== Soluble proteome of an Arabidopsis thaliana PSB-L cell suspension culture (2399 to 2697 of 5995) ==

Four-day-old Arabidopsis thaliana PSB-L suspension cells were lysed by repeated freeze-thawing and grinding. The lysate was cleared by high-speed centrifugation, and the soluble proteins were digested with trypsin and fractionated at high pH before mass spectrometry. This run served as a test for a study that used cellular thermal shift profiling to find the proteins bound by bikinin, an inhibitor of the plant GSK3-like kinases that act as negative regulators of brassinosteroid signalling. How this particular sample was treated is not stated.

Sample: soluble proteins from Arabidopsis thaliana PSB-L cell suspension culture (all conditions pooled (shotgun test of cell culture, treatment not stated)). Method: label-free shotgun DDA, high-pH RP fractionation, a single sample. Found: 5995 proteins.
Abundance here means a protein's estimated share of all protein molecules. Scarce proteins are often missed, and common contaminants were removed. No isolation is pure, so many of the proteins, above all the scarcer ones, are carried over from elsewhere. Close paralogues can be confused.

TOL3 (TOM1-like protein 3): 40 ppm, annotated in: membrane; HDA5 (Histone deacetylase 5): 40 ppm, annotated in: nucleus and cytoplasm; At3g57940 (RNA cytidine acetyltransferase 2): 40 ppm, annotated in: nucleus and nucleolus; ATG7 (Ubiquitin-like modifier-activating enzyme atg7): 40 ppm; LARP1A (La-related protein 1A): 40 ppm, annotated in: cytoplasm and p-body; PFK6 (ATP-dependent 6-phosphofructokinase 6): 39 ppm, annotated in: cytoplasm; UGT89C1 (Flavonol 7-O-rhamnosyltransferase): 39 ppm; At2g25330 (TRAF-like family protein): 39 ppm; TRAPPC13 (At2g47960/T9J23.10): 39 ppm; At2g43780 (At2g43780/F18O19.11): 39 ppm; DTC (Mitochondrial dicarboxylate/tricarboxylate transporter DTC): 39 ppm, annotated in: mitochondrion; NAA25 (N-terminal acetyltransferase B complex auxiliary subunit NAA25): 39 ppm, annotated in: cytoplasm; RDM16 (Protein RDM16): 39 ppm, annotated in: nucleus and nucleoplasm; UMK2 (Probable UMP-CMP kinase 2): 39 ppm, annotated in: cytoplasm and nucleus; RAD52-1 (DNA repair RAD52-like protein 1, mitochondrial): 39 ppm, annotated in: mitochondrion and nucleus; MKD1 (non-specific serine/threonine protein kinase): 39 ppm.
At3g57050 (Cystathionine beta-lyase, chloroplastic): 39 ppm, annotated in: plastid and chloroplast; AUG6 (AUGMIN subunit 6): 39 ppm, annotated in: cytoplasm and cytoskeleton; TOM20-2 (Mitochondrial import receptor subunit TOM20-2): 39 ppm, annotated in: mitochondrion; RH30 (DEAD-box ATP-dependent RNA helicase 30): 39 ppm, annotated in: nucleus; SAFE1 (Rubisco methyltransferase family protein): 39 ppm; At1g79010/At1g16700 (NADH dehydrogenase [ubiquinone] iron-sulfur protein 8-A, mitochondrial): 39 ppm, annotated in: mitochondrion; AK2 (Aspartokinase 2, chloroplastic): 39 ppm, annotated in: plastid and chloroplast; At2g37680 (Glucose-induced degradation-like protein): 39 ppm; At5g14790 (ARM repeat superfamily protein): 39 ppm; GIP1 (GBF-interacting protein 1): 39 ppm, annotated in: nucleus; GAPCP2 (Glyceraldehyde-3-phosphate dehydrogenase GAPCP2, chloroplastic): 39 ppm, annotated in: plastid and chloroplast; PPOX1 (Pyridoxine/pyridoxamine 5'-phosphate oxidase 1, chloroplastic): 39 ppm, annotated in: plastid and chloroplast; MSI4 (WD-40 repeat-containing protein MSI4): 39 ppm, annotated in: nucleus; At1g07990 (At1g07990/T6D22_5): 39 ppm; RSZ22A (Serine/arginine-rich splicing factor RSZ22A): 38 ppm, annotated in: nucleus; At3g19990 (At3g19990): 38 ppm.
RPS19 (Small ribosomal subunit protein uS19m): 38 ppm, annotated in: mitochondrion; TPR8 (Tetratricopeptide repeat (TPR)-like superfamily protein): 38 ppm; TFCD (Tubulin-folding cofactor D): 38 ppm; At2g02880 (Mucin-like protein): 38 ppm; PHB4 (Prohibitin-4, mitochondrial): 38 ppm, annotated in: mitochondrion; RPL10A (Large ribosomal subunit protein uL16z): 38 ppm, annotated in: cytoplasm and nucleus; PSBP1 (Oxygen-evolving enhancer protein 2-1, chloroplastic): 38 ppm, annotated in: plastid and chloroplast; PP7 (Serine/threonine-protein phosphatase 7): 38 ppm, annotated in: nucleus and nucleoplasm; GSTU16 (Glutathione S-transferase U16): 38 ppm, annotated in: cytoplasm and cytosol; SCP2 (Sterol carrier protein 2): 38 ppm, annotated in: peroxisome; HP30-2 (Chloroplastic import inner membrane translocase subunit HP30-2): 38 ppm, annotated in: mitochondrion and plastid; At3g26770 (Alcohol dehydrogenase-like protein): 38 ppm; ACL5 (Thermospermine synthase ACAULIS5): 38 ppm; MORF1 (Multiple organellar RNA editing factor 1, mitochondrial): 38 ppm, annotated in: mitochondrion; PYD1 (Dihydropyrimidine dehydrogenase (NADP(+)), chloroplastic): 38 ppm, annotated in: plastid and chloroplast; MORF9 (Multiple organellar RNA editing factor 9, chloroplastic): 38 ppm, annotated in: plastid and chloroplast.
TMK3 (Receptor-like kinase TMK3): 38 ppm, annotated in: membrane; At3g18230 (At3g18230): 38 ppm; RPN8A (26S proteasome non-ATPase regulatory subunit 7 homolog A): 37 ppm; MUG13.24 (DNA repair REX1-B protein): 37 ppm; RH20 (DEAD-box ATP-dependent RNA helicase 20): 37 ppm, annotated in: nucleus; ISPE (4-diphosphocytidyl-2-C-methyl-D-erythritol kinase, chloroplastic): 37 ppm, annotated in: plastid and chloroplast; DXO1 (NAD-capped RNA hydrolase DXO1): 37 ppm, annotated in: cytoplasm and nucleus; ECT1 (YTH domain-containing protein ECT1): 37 ppm, annotated in: nucleus and cytoplasm; At2g44760 (Dihydroorotate dehydrogenase (DUF3598)): 37 ppm; SPMS (Spermine synthase): 37 ppm; At2g18900 (Transducin/WD40 repeat-like superfamily protein): 37 ppm; RPL24C (Probable ribosome biogenesis protein RLP24): 37 ppm, annotated in: nucleus and nucleolus; PLDALPHA2 (Phospholipase D alpha 2): 37 ppm, annotated in: cytoplasm and membrane; At2g44360 (Ecotropic viral integration site protein): 37 ppm; FIM5 (Fimbrin-5): 37 ppm, annotated in: cytoplasm and cytoskeleton; At5g51140 (RNA pseudouridine synthase 7): 37 ppm.
BRCC36B (Mov34/MPN/PAD-1 family protein): 37 ppm; CBE1 (Chorismate synthase): 37 ppm; EDA7 (Embryo sac development arrest 7): 37 ppm; PRS1 (Ribose-phosphate pyrophosphokinase 1, chloroplastic): 37 ppm, annotated in: plastid and chloroplast; At3g01590 (glucose-6-phosphate 1-epimerase): 37 ppm; At3g46220 (E3 UFM1-protein ligase 1 homolog): 37 ppm; XIW1 (Serine-threonine kinase receptor-associated protein): 37 ppm; NSE3 (AT1G34770 protein): 37 ppm; At1g70570 (Anthranilate phosphoribosyltransferase): 37 ppm; At3g19440 (RNA pseudouridine synthase 4, mitochondrial): 37 ppm, annotated in: mitochondrion; RGGB (RGG repeats nuclear RNA binding protein B): 37 ppm, annotated in: nucleus and cytoplasm; BRIX1-2 (Ribosome biogenesis protein BRX1 homolog 2): 37 ppm, annotated in: nucleus and nucleolus; PDL2 (Pterin-4-alpha-carbinolamine dehydratase 2, mitochondrial): 37 ppm, annotated in: mitochondrion; NDC1 (Alternative NAD(P)H-ubiquinone oxidoreductase C1, chloroplastic/mitochondrial): 37 ppm, annotated in: mitochondrion and plastid; MAK3 (N-alpha-acetyltransferase MAK3): 37 ppm, annotated in: cytoplasm; DSPTP1B (Dual specificity protein phosphatase 1B): 37 ppm, annotated in: nucleus and cytoplasm.
At4g35370 (Transducin/WD40 repeat-like superfamily protein): 37 ppm; RPS16-2 (Small ribosomal subunit protein bS16m/bS16c): 37 ppm, annotated in: mitochondrion and plastid; RECA (DNA repair protein recA homolog 1, chloroplastic): 37 ppm, annotated in: plastid and chloroplast; CPSF73-I (Cleavage and polyadenylation specificity factor subunit 3-I): 36 ppm, annotated in: nucleus; At5g14720 (Protein kinase superfamily protein): 36 ppm; ARD4 (Acireductone dioxygenase 4): 36 ppm, annotated in: cytoplasm and nucleus; ASK18 (SKP1-like protein 18): 36 ppm, annotated in: nucleus; ECT10 (YTH domain-containing family protein): 36 ppm; TYRAAT2 (Arogenate dehydrogenase 2, chloroplastic): 36 ppm, annotated in: plastid and chloroplast; HEMC (Porphobilinogen deaminase, chloroplastic): 36 ppm, annotated in: plastid and chloroplast; TRX1 (Thioredoxin H1): 36 ppm, annotated in: cytoplasm; ACX2 (Acyl-coenzyme A oxidase 2, peroxisomal): 36 ppm, annotated in: peroxisome; FAX3 (Protein FATTY ACID EXPORT 3, chloroplastic): 36 ppm, annotated in: plastid and chloroplast; At2g01220 (Nucleotidylyl transferase superfamily protein): 36 ppm; AGD14 (Probable ADP-ribosylation factor GTPase-activating protein AGD14): 36 ppm; At3g19240 (Dem protein): 36 ppm.
DPB2 (DNA polymerase epsilon subunit B): 36 ppm, annotated in: nucleus; At5g14030 (Translocon-associated protein subunit beta): 36 ppm; ASHR2 (Histone-lysine N-methyltransferase ASHR2): 36 ppm, annotated in: nucleus and chromosome; PMD1 (Peroxisomal and mitochondrial division factor 1): 36 ppm, annotated in: peroxisome and mitochondrion; MTV1 (Protein MODIFIED TRANSPORT TO THE VACUOLE 1): 36 ppm, annotated in: Golgi and cytoplasmic vesicle; MWD22.12 (AT5G51180 protein): 36 ppm; At3g13230 (At3g13230): 36 ppm; PV42A (SNF1-related protein kinase regulatory subunit gamma-like PV42a): 36 ppm; XPO1B (Protein EXPORTIN 1B): 36 ppm, annotated in: nucleus and nuclear pore complex; PUB4 (U-box domain-containing protein 4): 36 ppm; At3g12800 (Peroxisomal 2,4-dienoyl-CoA reductase [(3E)-enoyl-CoA-producing]): 36 ppm, annotated in: peroxisome; APF2 (Aspartyl protease family protein 2): 36 ppm; IMDH1 (3-isopropylmalate dehydrogenase 1, chloroplastic): 36 ppm, annotated in: plastid and chloroplast; ATP4 (ATP synthase protein MI25): 36 ppm, annotated in: mitochondrion; ASK21 (SKP1-like protein 21): 36 ppm, annotated in: nucleus; IMP4 (Putative U3 small nucleolar ribonucleoprotein): 36 ppm.
LYM1 (LysM domain-containing GPI-anchored protein 1): 36 ppm, annotated in: cell membrane and secreted; XRCC4 (DNA repair protein XRCC4): 36 ppm, annotated in: nucleus; At1g71790 (F-actin-capping protein subunit beta): 35 ppm, annotated in: cytoplasm and cytoskeleton; SCL33 (Serine/arginine-rich SC35-like splicing factor SCL33): 35 ppm, annotated in: nucleus and nucleoplasm; DL4195C (2-oxoglutarate (2OG) and Fe(II)-dependent oxygenase superfamily protein): 35 ppm; At5g66550 (Maf-like protein): 35 ppm; PUMP1 (Mitochondrial uncoupling protein 1): 35 ppm, annotated in: mitochondrion; 2-OXOGLUTARATE (2-oxoglutarate (2OG) and Fe(II)-dependent oxygenase superfamily protein): 35 ppm; JAL15 (Jacalin-related lectin 15): 35 ppm; GSA1 (Glutamate-1-semialdehyde 2,1-aminomutase 1, chloroplastic): 35 ppm, annotated in: plastid and chloroplast; SUS3 (Sucrose synthase 3): 35 ppm; YAO (U3 snoRNP-associated protein-like YAO): 35 ppm, annotated in: nucleus and nucleolus; At2g27890 (At2g27890): 35 ppm; ELF9 (At5g16260): 35 ppm; CML20 (Probable calcium-binding protein CML20): 35 ppm; CTEXP (Kinase family with ARM repeat domain-containing protein): 35 ppm.
At3g15260 (Probable protein phosphatase 2C 39): 35 ppm; VPS25 (Vacuolar protein sorting-associated protein 25): 35 ppm, annotated in: endosome; YCF54 (Protein YCF54, chloroplastic): 35 ppm, annotated in: plastid and chloroplast; At3g26720 (Alpha-mannosidase At3g26720): 35 ppm; RPS1 (Small ribosomal subunit protein bS1c): 35 ppm, annotated in: plastid and chloroplast; At4g15545 (Uncharacterized protein At4g15545): 35 ppm; At2g41040 (Uncharacterized methyltransferase At2g41040, chloroplastic): 35 ppm, annotated in: plastid and chloroplast; RPS16B (Small ribosomal subunit protein uS9y): 35 ppm; GLY3 (Persulfide dioxygenase ETHE1 homolog, mitochondrial): 35 ppm, annotated in: mitochondrion; GPN3 (GPN-loop GTPase 3): 35 ppm; SAT3 (Serine acetyltransferase 3, mitochondrial): 35 ppm, annotated in: mitochondrion; DAN1 (Alba DNA/RNA-binding protein): 35 ppm; PHB2 (Prohibitin-2, mitochondrial): 35 ppm, annotated in: mitochondrion; At2g22230 (3-hydroxyacyl-[acyl-carrier-protein] dehydratase): 35 ppm; ARP9 (Actin-related protein 9): 35 ppm; GLN2 (Glutamine synthetase, chloroplastic/mitochondrial): 35 ppm, annotated in: plastid and chloroplast.
MKK2 (Mitogen-activated protein kinase kinase 2): 35 ppm; CIP1 (COP1-interactive protein 1): 34 ppm, annotated in: cell membrane and cytoplasm; At2g27590 (Expressed protein): 34 ppm; At2g20690 (Riboflavin synthase): 34 ppm; At3g62010 (Metal ion-binding protein): 34 ppm; T2E22.37 (Large ribosomal subunit protein uL10c): 34 ppm; At5g05360 (At5g05360): 34 ppm; At4g33760 (Aspartate--tRNA ligase, chloroplastic/mitochondrial): 34 ppm, annotated in: plastid and chloroplast; At2g39805 (Protein YIPF): 34 ppm; NBR1 (Protein NBR1 homolog): 34 ppm, annotated in: cytoplasm and vacuole; At5g16400 (Thioredoxin F2, chloroplastic): 34 ppm, annotated in: plastid and chloroplast; MIRO1 (Mitochondrial Rho GTPase 1): 34 ppm, annotated in: mitochondrion; DL3800W (OBP33pep like protein): 34 ppm; FY (Flowering time control protein FY): 34 ppm, annotated in: nucleus; DEGP1 (Protease Do-like 1, chloroplastic): 34 ppm, annotated in: plastid and chloroplast; ENP1 (Bystin): 34 ppm, annotated in: nucleus and nucleolus.
NUCL2 (Nucleolin 2): 34 ppm, annotated in: nucleus and nucleolus; RPS15AE (Small ribosomal subunit protein uS8my): 34 ppm, annotated in: mitochondrion; NIFU2 (NifU-like protein 2, chloroplastic): 34 ppm, annotated in: plastid and chloroplast; FKBP53 (Peptidyl-prolyl cis-trans isomerase FKBP53): 34 ppm, annotated in: nucleus; At3g46920 (Kinase superfamily with octicosapeptide/Phox/Bem1p domain-containing protein): 34 ppm; MAJ23.60 (peptidyl-tRNA hydrolase): 34 ppm; At4g34730 (Probable ribosome-binding factor A, chloroplastic): 34 ppm, annotated in: plastid and chloroplast; At3g07810 (AT3g07810/F17A17_15): 34 ppm; RABA5B (Ras-related protein RABA5b): 34 ppm, annotated in: cell membrane; PGLP1B/PGLP1A (Phosphoglycolate phosphatase 1B, chloroplastic): 34 ppm, annotated in: plastid and chloroplast; NOP2C (rRNA (cytosine-C(5))-methyltransferase NOP2C): 34 ppm, annotated in: nucleus and nucleolus; MAP65-2 (65-kDa microtubule-associated protein 2): 34 ppm, annotated in: nucleus and cytoplasm; At1g12010 (1-aminocyclopropane-1-carboxylate oxidase 3): 34 ppm; LHCA3 (Photosystem I chlorophyll a/b-binding protein 3-1, chloroplastic): 34 ppm, annotated in: plastid and chloroplast; SK2 (Shikimate kinase 2, chloroplastic): 34 ppm, annotated in: plastid and chloroplast; AGD8 (Probable ADP-ribosylation factor GTPase-activating protein AGD8): 34 ppm.
NIG (At4g13350): 34 ppm; At4g34412 (At4g34412): 34 ppm; SCPL26 (Serine carboxypeptidase-like 26): 34 ppm, annotated in: secreted; SDH2-2 (Succinate dehydrogenase [ubiquinone] iron-sulfur subunit 2, mitochondrial): 34 ppm, annotated in: mitochondrion; TIC110 (Protein TIC110, chloroplastic): 34 ppm, annotated in: plastid and chloroplast; LUC7B (AT5g17440/K3M16_10): 33 ppm; At5g15760 (Small ribosomal subunit protein cS23y): 33 ppm, annotated in: plastid and chloroplast; UEV1A (Ubiquitin-conjugating enzyme E2 variant 1A): 33 ppm; At1g02370 (Pentatricopeptide repeat-containing protein At1g02370, mitochondrial): 33 ppm, annotated in: mitochondrion; MTN2 (5'-methylthioadenosine/S-adenosylhomocysteine nucleosidase): 33 ppm; CYP59 (Peptidyl-prolyl cis-trans isomerase CYP59): 33 ppm, annotated in: nucleus; MWD22.17 (Ubiquinol-cytochrome C chaperone family protein): 33 ppm; T32B20.g (Tetratricopeptide repeat (TPR)-like superfamily protein): 33 ppm; At5g63440 (UPF0235 protein At5g63440): 33 ppm, annotated in: nucleus; At5g20600 (AT5g20600/F7C8_190): 33 ppm; At1g29030 (Apoptosis inhibitory protein 5 (API5)): 33 ppm.
NRPB2 (DNA-directed RNA polymerase II subunit 2): 33 ppm, annotated in: nucleus; HXK1 (Hexokinase-1): 33 ppm, annotated in: mitochondrion and nucleus; MIND1 (Septum site-determining protein minD homolog, chloroplastic): 33 ppm, annotated in: plastid and chloroplast; VIP4 (Protein LEO1 homolog): 33 ppm, annotated in: nucleus; At3g06610 (DNA-binding enhancer protein-like protein): 33 ppm; ICDH (Peroxisomal isocitrate dehydrogenase [NADP]): 33 ppm, annotated in: peroxisome; EMB1793 (At1g76060): 33 ppm; DXS (1-deoxy-D-xylulose-5-phosphate synthase, chloroplastic): 33 ppm, annotated in: plastid and chloroplast; At2g28360 (SIT4 phosphatase-associated family protein): 33 ppm; VIP6 (Protein CTR9 homolog): 33 ppm, annotated in: nucleus; At1g33030 (At1g33030): 33 ppm; CYCLASE1 (Cyclase-like protein 1): 33 ppm, annotated in: secreted and extracellular space; At1g30910 (F17F8.22): 33 ppm; TIF4A-3 (Eukaryotic initiation factor 4A-3): 33 ppm, annotated in: cytoplasm; At5g22120 (At5g22100): 33 ppm; At5g15320 (ATP synthase E chain): 33 ppm.
At1g51310 (tRNA-5-taurinomethyluridine 2-sulfurtransferase): 33 ppm; NFYC7 (Nuclear transcription factor Y subunit C-7): 33 ppm, annotated in: nucleus; MCCA (Methylcrotonoyl-CoA carboxylase subunit alpha, mitochondrial): 33 ppm, annotated in: mitochondrion; TON2 (Probable serine/threonine-protein phosphatase 2A regulatory subunit B'' subunit TON2): 33 ppm, annotated in: cytoplasm and cytoskeleton; At2g42690 (Phospholipase A1-IIdelta): 33 ppm, annotated in: cytoplasm; PAT1 (Protein PAT1 homolog): 32 ppm, annotated in: cytoplasm and p-body; ASE2 (Amidophosphoribosyltransferase 2, chloroplastic): 32 ppm, annotated in: plastid and chloroplast; PFK7 (ATP-dependent 6-phosphofructokinase 7): 32 ppm, annotated in: cytoplasm; SWIB3 (SWIB/MDM2 domain superfamily protein): 32 ppm; UKL4 (Uridine kinase-like protein 4): 32 ppm; At5g62930 (GDSL esterase/lipase At5g62930): 32 ppm; MS3 (5-methyltetrahydropteroyltriglutamate--homocysteine methyltransferase 3, chloroplastic): 32 ppm, annotated in: plastid and chloroplast; GLB3 (Two-on-two hemoglobin-3): 32 ppm; ASHR1 (Histone-lysine N-methyltransferase ASHR1): 32 ppm, annotated in: nucleus and chromosome; RH52 (DEAD-box ATP-dependent RNA helicase 52): 32 ppm; PH1 (Pleckstrin homology domain-containing protein 1): 32 ppm, annotated in: cytoplasm.
CP29A (29 kDa ribonucleoprotein, chloroplastic): 32 ppm, annotated in: plastid and chloroplast; At2g20360 (NADH dehydrogenase [ubiquinone] 1 alpha subcomplex subunit 9, mitochondrial): 32 ppm, annotated in: mitochondrion; GGPPS1 (Heterodimeric geranylgeranyl pyrophosphate synthase large subunit 1, chloroplastic): 32 ppm, annotated in: plastid and chloroplast; At1g06060 (LisH and RanBPM domains containing protein): 32 ppm; UBC20 (Ubiquitin-conjugating enzyme E2 20): 32 ppm; AGO9 (Protein argonaute 9): 32 ppm; At5g52580 (TBC1 domain family member 15): 32 ppm; GAMMACAL2/GAMMACAL1 (Gamma carbonic anhydrase-like 2, mitochondrial): 32 ppm, annotated in: mitochondrion; TIM50 (Mitochondrial import inner membrane translocase subunit TIM50): 32 ppm, annotated in: mitochondrion; NDPK2 (Nucleoside diphosphate kinase II, chloroplastic): 32 ppm, annotated in: plastid and chloroplast; SEC24C (Protein transport protein SEC24 C): 32 ppm, annotated in: cytoplasmic vesicle and copii-coated vesicle membrane; At2g20280 (Zinc finger CCCH domain-containing protein 21): 32 ppm; At1g75510 (At1g75700): 32 ppm; CPK5 (Calcium-dependent protein kinase 5): 32 ppm, annotated in: membrane; NUGWD1 (At5g11240): 32 ppm; AVP1 (Pyrophosphate-energized vacuolar membrane proton pump 1): 32 ppm, annotated in: vacuole and endosome membrane.
EB1A (Microtubule-associated protein RP/EB family member 1A): 32 ppm, annotated in: cytoplasm and cytoskeleton; BIG3 (Brefeldin A-inhibited guanine nucleotide-exchange protein 3): 32 ppm, annotated in: cytoplasm and cytosol; VPS11 (Vacuolar protein-sorting-associated protein 11 homolog): 32 ppm, annotated in: vacuole and prevacuolar compartment membrane; TRM10 (tRNA (guanine(9)-N(1))-methyltransferase): 32 ppm; At4g29670 (Thioredoxin-like 2-2, chloroplastic): 32 ppm, annotated in: plastid and chloroplast; ERG (GTP-binding protein ERG): 32 ppm; RPS2 (Small ribosomal subunit protein uS2m): 31 ppm, annotated in: mitochondrion; RBL (Protein REBELOTE): 31 ppm, annotated in: nucleus and nucleolus; PSL4 (Glucosidase 2 subunit beta): 31 ppm, annotated in: endoplasmic reticulum; F21O3.19 (2Fe-2S ferredoxin-like superfamily protein): 31 ppm; BAG7 (BAG family molecular chaperone regulator 7): 31 ppm, annotated in: endoplasmic reticulum; RDL2 (Probable cysteine protease RDL2): 31 ppm; HTT4 (Protein HEAT-INDUCED TAS1 TARGET 4): 31 ppm, annotated in: cytoplasm and nucleus; SBE2.1 (1,4-alpha-glucan-branching enzyme 2-1, chloroplastic/amyloplastic): 31 ppm, annotated in: plastid and chloroplast; MEE49 (At4g01560): 31 ppm; PRORP2 (Proteinaceous RNase P 2): 31 ppm, annotated in: nucleus.
SMP2 (Pre-mRNA-splicing factor SLU7-B): 31 ppm, annotated in: nucleus; UBA2A (UBP1-associated protein 2A): 31 ppm, annotated in: nucleus; At1g28350 (Tyrosine--tRNA ligase 2, cytoplasmic): 31 ppm, annotated in: cytoplasm and cytosol; ATR3 (NADPH-dependent diflavin oxidoreductase 1): 31 ppm, annotated in: cytoplasm and nucleus; ATNPC1 (Patched family protein): 31 ppm; CPSF160 (Cleavage and polyadenylation specificity factor subunit 1): 31 ppm, annotated in: nucleus; RPL32A (Large ribosomal subunit protein eL32z): 31 ppm; PEX19-1 (Peroxisome biogenesis protein 19-1): 31 ppm, annotated in: cytoplasm and peroxisome; LIP2 (Octanoyltransferase LIP2, mitochondrial): 31 ppm, annotated in: mitochondrion; MTERF13 (At1g61990/F8K4_18): 31 ppm; PTI11 (PTI1-like tyrosine-protein kinase 1): 31 ppm, annotated in: cell membrane; petC (Cytochrome b6-f complex iron-sulfur subunit, chloroplastic): 31 ppm, annotated in: plastid and chloroplast; At5g07360 (Amidase family protein): 31 ppm; COG6 (Conserved oligomeric Golgi complex subunit 6): 31 ppm, annotated in: Golgi; CML24 (Calcium-binding protein CML24): 31 ppm; SEC15B (Exocyst complex component SEC15B): 31 ppm, annotated in: cytoplasm and cytosol.
KTI12 (Protein KTI12 homolog): 31 ppm, annotated in: cytoplasm and nucleus; F3H7.11 (F3H7.11 protein): 31 ppm; HCF244 (Protein HIGH CHLOROPHYLL FLUORESCENCE PHENOTYPE 244, chloroplastic): 31 ppm, annotated in: plastid and chloroplast; CPN60B1 (Chaperonin 60 subunit beta 1, chloroplastic): 31 ppm, annotated in: plastid and chloroplast; ERF1-1 (Eukaryotic peptide chain release factor subunit 1-1): 31 ppm, annotated in: cytoplasm; TRAPPC6 (Transport protein particle (TRAPP) component): 31 ppm; EBM (Mannosylglycoprotein endo-beta-mannosidase): 31 ppm; REIL1 (Cytoplasmic 60S subunit biogenesis factor REI1 homolog 1): 31 ppm, annotated in: cytoplasm; At1g74320 (Probable choline kinase 2): 31 ppm; At5g04520 (3-oxoacyl-[acyl-carrier-protein] synthase-like protein): 31 ppm; QCR6-1 (Cytochrome b-c1 complex subunit 6-1, mitochondrial): 31 ppm, annotated in: mitochondrion; U1A (U1 small nuclear ribonucleoprotein A): 30 ppm, annotated in: nucleus and nucleolus; At2g45010 (PLAC8 family protein): 30 ppm; HBP1 (At1g17100): 30 ppm; SUVR2 (Probable inactive histone-lysine N-methyltransferase SUVR2): 30 ppm, annotated in: nucleus and chromosome; At1g71850 (F14O23.23 protein): 30 ppm.
At2g46900 (Expressed protein): 30 ppm; AUG4 (AUGMIN subunit 4): 30 ppm, annotated in: cytoplasm and cytoskeleton; At2g44970 (Alpha/beta-Hydrolases superfamily protein): 30 ppm; PRIN2 (Protein PLASTID REDOX INSENSITIVE 2, chloroplastic): 30 ppm, annotated in: plastid and chloroplast; CAC3 (Acetyl-coenzyme A carboxylase carboxyl transferase subunit alpha, chloroplastic): 30 ppm, annotated in: plastid and chloroplast; RABG3E (Ras-related protein RABG3e): 30 ppm, annotated in: cell membrane; At3g19950 (E3 ubiquitin-protein ligase RING1-like): 30 ppm; rps8 (Small ribosomal subunit protein uS8c): 30 ppm, annotated in: plastid and chloroplast; At1g47710 (Serpin-ZX): 30 ppm, annotated in: secreted and extracellular space; POLD2 (DNA polymerase delta small subunit): 30 ppm, annotated in: nucleus; T21F11.5 (Small ribosomal subunit protein uS15c): 30 ppm.